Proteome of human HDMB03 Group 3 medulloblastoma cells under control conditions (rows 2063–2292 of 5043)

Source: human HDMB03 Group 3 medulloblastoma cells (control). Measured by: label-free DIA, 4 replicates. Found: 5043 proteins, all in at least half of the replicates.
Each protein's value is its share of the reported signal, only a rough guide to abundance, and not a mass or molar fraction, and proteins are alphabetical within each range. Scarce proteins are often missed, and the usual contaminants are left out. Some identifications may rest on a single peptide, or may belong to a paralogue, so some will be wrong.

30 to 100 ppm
Symbol	Name
AAAS	Aladin
AACS	Acetoacetyl-CoA synthetase
AAMP	Angio-associated migratory cell protein
AARSD1	Alanyl-tRNA editing protein Aarsd1
AASDHPPT	L-aminoadipate-semialdehyde dehydrogenase-phosphopantetheinyl transferase
ABT1	Activator of basal transcription 1
ACTR5	Actin-related protein 5
AGL	Glycogen debranching enzyme
AKAP1	A-kinase anchor protein 1, mitochondrial
AKT1S1	Proline-rich AKT1 substrate 1
ALKBH5	RNA demethylase ALKBH5
ANXA2	Annexin A2
AQR	RNA helicase aquarius
ARFGAP1	ADP-ribosylation factor GTPase-activating protein 1
ARHGEF7	Rho guanine nucleotide exchange factor 7
ARPC1B	Actin-related protein 2/3 complex subunit 1B
ATP5IF1	ATPase inhibitor, mitochondrial
B3GAT3	Galactosylgalactosylxylosylprotein 3-beta-glucuronosyltransferase 3
BRD2	Bromodomain-containing protein 2
C11orf54	Ester hydrolase C11orf54
CAB39	Calcium-binding protein 39
CAMK2D	Calcium/calmodulin-dependent protein kinase type II subunit delta
CARM1	Histone-arginine methyltransferase CARM1
CARMIL1	F-actin-uncapping protein LRRC16A
CCDC59	Thyroid transcription factor 1-associated protein 26
CCNK	Cyclin-K
CD55	Complement decay-accelerating factor
CDCA5	Sororin
CDK11B	Cyclin-dependent kinase 11B
CDKAL1	Threonylcarbamoyladenosine tRNA methylthiotransferase
CERS2	Ceramide synthase 2
CHAF1B	Chromatin assembly factor 1 subunit B
CHD1L	Chromodomain-helicase-DNA-binding protein 1-like
CHTOP	Chromatin target of PRMT1 protein
CISD3	CDGSH iron-sulfur domain-containing protein 3, mitochondrial
CLCC1	Chloride channel CLIC-like protein 1
CMTR1	Cap-specific mRNA (nucleoside-2'-O-)-methyltransferase 1
COPS2	COP9 signalosome complex subunit 2
COPS6	COP9 signalosome complex subunit 6
CPT2	Carnitine O-palmitoyltransferase 2, mitochondrial
CSK	Tyrosine-protein kinase CSK
CSRP2	Cysteine and glycine-rich protein 2
CTCF	Transcriptional repressor CTCF
CTH	Cystathionine gamma-lyase
CTNND1	Catenin delta-1
CTSC	Dipeptidyl peptidase 1
CYRIB	CYFIP-related Rac1 interactor B
DCAF13	DDB1- and CUL4-associated factor 13
DCAF7	DDB1- and CUL4-associated factor 7
DDI2	Protein DDI1 homolog 2
DDX10	Probable ATP-dependent RNA helicase DDX10
DDX49	Probable ATP-dependent RNA helicase DDX49
DEGS1	Sphingolipid delta(4)-desaturase DES1
DERL1	Derlin-1
DHX33	ATP-dependent RNA helicase DHX33
DNAJB11	DnaJ homolog subfamily B member 11
DNAJB6	DnaJ homolog subfamily B member 6
DNAJC19	Mitochondrial import inner membrane translocase subunit TIM14
DOCK8	Dedicator of cytokinesis protein 8
DYNC1LI2	Cytoplasmic dynein 1 light intermediate chain 2
EARS2	Nondiscriminating glutamyl-tRNA synthetase EARS2, mitochondrial
EBP	3-beta-hydroxysteroid-Delta(8),Delta(7)-isomerase
ECH1	Delta(3,5)-Delta(2,4)-dienoyl-CoA isomerase, mitochondrial
ECHDC1	Ethylmalonyl-CoA decarboxylase
EDC4	Enhancer of mRNA-decapping protein 4
EIF2B2	Translation initiation factor eIF2B subunit beta
EIF2B4	Translation initiation factor eIF2B subunit delta
EIF2B5	Translation initiation factor eIF2B subunit epsilon
EPSTI1	Epithelial-stromal interaction protein 1
ERGIC1	Endoplasmic reticulum-Golgi intermediate compartment protein 1
FAM136A	Protein FAM136A
FAM50A	Protein FAM50A
FANCI	Fanconi anemia group I protein
FDXR	NADPH:adrenodoxin oxidoreductase, mitochondrial
FLVCR1	Choline/ethanolamine transporter FLVCR1
FUNDC2	FUN14 domain-containing protein 2
GATAD2A	Transcriptional repressor p66-alpha
GATB	Glutamyl-tRNA(Gln) amidotransferase subunit B, mitochondrial
GCLC	Glutamate--cysteine ligase catalytic subunit
GINS1	DNA replication complex GINS protein PSF1
GNA13	Guanine nucleotide-binding protein subunit alpha-13
GNL2	Nucleolar GTP-binding protein 2
GSE1	Genetic suppressor element 1
GTF2A1	Transcription initiation factor IIA subunit 1
GTF2F2	General transcription factor IIF subunit 2
GTF3C3	General transcription factor 3C polypeptide 3
H2AC4/H2AC25/H2AC6	Histone H2A type 1-B/E
HARS2	Histidine--tRNA ligase, mitochondrial
HIRIP3	HIRA-interacting protein 3
HLA-A	HLA class I histocompatibility antigen, A alpha chain
HSD17B11	Estradiol 17-beta-dehydrogenase 11
HSD17B8	(3R)-3-hydroxyacyl-CoA dehydrogenase
HSP90B2P	Putative endoplasmin-like protein
IDI1	Isopentenyl-diphosphate Delta-isomerase 1
ISY1	Pre-mRNA-splicing factor ISY1 homolog
ITGA4	Integrin alpha-4
JAM3	Junctional adhesion molecule C
KDM2A	Lysine-specific demethylase 2A
KIF2A	Kinesin-like protein KIF2A
KLC1	Kinesin light chain 1
KLC2	Kinesin light chain 2
LAMTOR3	Ragulator complex protein LAMTOR3
LARP4	La-related protein 4
LGALSL	Galectin-related protein
LRPAP1	Alpha-2-macroglobulin receptor-associated protein
LSM14A	Protein LSM14 homolog A
MAK16	Protein MAK16 homolog
MAP2K2	Dual specificity mitogen-activated protein kinase kinase 2
MAVS	Mitochondrial antiviral-signaling protein
MBD3	Methyl-CpG-binding domain protein 3
MESD	LRP chaperone MESD
METTL2B	tRNA N(3)-cytidine methyltransferase METTL2B
MIA3	Transport and Golgi organization protein 1 homolog
MOB4	MOB-like protein phocein
MRE11	Double-strand break repair protein MRE11
MRGBP	MRG/MORF4L-binding protein
MRPL10	Large ribosomal subunit protein uL10m
MRPL2	Large ribosomal subunit protein uL2m
MRPL46	Large ribosomal subunit protein mL46
MRPS11	Small ribosomal subunit protein uS11m
MRPS12	Small ribosomal subunit protein uS12m
MRPS28	Small ribosomal subunit protein bS1m
MRPS33	Small ribosomal subunit protein mS33
MRPS35	Small ribosomal subunit protein mS35
MRPS7	Small ribosomal subunit protein uS7m
MTX1	Metaxin-1
NAA10	N-alpha-acetyltransferase 10
NADK2	NAD kinase 2, mitochondrial
NAE1	NEDD8-activating enzyme E1 regulatory subunit
NCOA5	Nuclear receptor coactivator 5
NDRG1	Protein NDRG1
NDRG3	Protein NDRG3
NDUFA11	NADH dehydrogenase [ubiquinone] 1 alpha subcomplex subunit 11
NDUFB8	NADH dehydrogenase [ubiquinone] 1 beta subcomplex subunit 8, mitochondrial
NNT	NAD(P) transhydrogenase, mitochondrial
NOL10	Nucleolar protein 10
NSUN5	28S rRNA (cytosine-C(5))-methyltransferase
NUDT3	Diphosphoinositol polyphosphate phosphohydrolase 1
NUDT4	Diphosphoinositol polyphosphate phosphohydrolase 2
NUFIP2	FMR1-interacting protein NUFIP2
NUP107	Nuclear pore complex protein Nup107
NUP188	Nucleoporin NUP188
NUP214	Nuclear pore complex protein Nup214
NUP37	Nucleoporin Nup37
NUP58	Nucleoporin p58/p45
NXN	Nucleoredoxin
NXT1	NTF2-related export protein 1
OGFR	Opioid growth factor receptor
OPA1	Dynamin-like GTPase OPA1, mitochondrial
PAF1	RNA polymerase II-associated factor 1 homolog
PAPOLA	Poly(A) polymerase alpha
PDCD10	Programmed cell death protein 10
PDCD2	Programmed cell death protein 2
PDCL3	Phosducin-like protein 3
PDIA5	Protein disulfide-isomerase A5
PDRG1	p53 and DNA damage-regulated protein 1
PEA15	Astrocytic phosphoprotein PEA-15
PHF6	PHD finger protein 6
PHRF1	PHD and RING finger domain-containing protein 1
PKN2	Serine/threonine-protein kinase N2
PLOD3	Multifunctional procollagen lysine hydroxylase and glycosyltransferase LH3
POLD1	DNA polymerase delta catalytic subunit
POLE4	DNA polymerase epsilon subunit 4
POLR2H	DNA-directed RNA polymerases I, II, and III subunit RPABC3
POMP	Proteasome maturation protein
POU2F1	POU domain, class 2, transcription factor 1
PRIM2	DNA primase large subunit
PRORP	Mitochondrial ribonuclease P catalytic subunit
PSME2	Proteasome activator complex subunit 2
PWP1	Periodic tryptophan protein 1 homolog
RAB3D	Ras-related protein Rab-3D
RAB3GAP2	Rab3 GTPase-activating protein non-catalytic subunit
RABGAP1	Rab GTPase-activating protein 1
RABL6	Rab-like protein 6
RALGAPB	Ral GTPase-activating protein subunit beta
RNF114	E3 ubiquitin-protein ligase RNF114
RNF169	E3 ubiquitin-protein ligase RNF169
RNF2	E3 ubiquitin-protein ligase RING2
RPS19BP1	Active regulator of SIRT1
RPS24	Small ribosomal subunit protein eS24
RPS4Y1	Small ribosomal subunit protein eS4, Y isoform 1
RRP8	Ribosomal RNA-processing protein 8
SAFB2	Scaffold attachment factor B2
SCML2	Sex comb on midleg-like protein 2
SCP2	Sterol carrier protein 2
SEC62	Translocation protein SEC62
SEPTIN10	Septin-10
SLC25A10	Mitochondrial dicarboxylate carrier
SLC6A15	Sodium-dependent neutral amino acid transporter B(0)AT2
SLK	STE20-like serine/threonine-protein kinase
SMAD4	Mothers against decapentaplegic homolog 4
SMARCC2	SWI/SNF complex subunit SMARCC2
SMCHD1	Structural maintenance of chromosomes flexible hinge domain-containing protein 1
SMYD5	Protein-lysine N-trimethyltransferase SMYD5
SPAG9	C-Jun-amino-terminal kinase-interacting protein 4
SPIN1	Spindlin-1
SPNS1	Protein spinster homolog 1
SRP19	Signal recognition particle 19 kDa protein
SRSF4	Serine/arginine-rich splicing factor 4
SYMPK	Symplekin
TBL2	Transducin beta-like protein 2
TCF12	Transcription factor 12
TFB2M	Dimethyladenosine transferase 2, mitochondrial
TGOLN2	Trans-Golgi network integral membrane protein 2
TM9SF4	Transmembrane 9 superfamily member 4
TMEM177	Transmembrane protein 177
TMEM209	Transmembrane protein 209
TMEM30A	Cell cycle control protein 50A
TMTC3	Protein O-mannosyl-transferase TMTC3
TMX3	Protein disulfide-isomerase TMX3
TOMM40	Mitochondrial import receptor subunit TOM40 homolog
TOMM7	Mitochondrial import receptor subunit TOM7 homolog
TRAPPC3	Trafficking protein particle complex subunit 3
TSPO	Translocator protein
TXLNG	Gamma-taxilin
TYMS	Thymidylate synthase
UPF3B	Regulator of nonsense transcripts 3B
UQCRQ	Cytochrome b-c1 complex subunit 8
UTP11	Probable U3 small nucleolar RNA-associated protein 11
VPS25	Vacuolar protein-sorting-associated protein 25
WASL	Actin nucleation-promoting factor WASL
WDR46	WD repeat-containing protein 46
WTAP	Pre-mRNA-splicing regulator WTAP
XPNPEP1	Xaa-Pro aminopeptidase 1
ZC3H18	Zinc finger CCCH domain-containing protein 18
ZCCHC3	Zinc finger CCHC domain-containing protein 3
ZNF428	Zinc finger protein 428
ZNF598	E3 ubiquitin-protein ligase ZNF598
ZNF706	Zinc finger protein 706
ZNHIT2	Zinc finger HIT domain-containing protein 2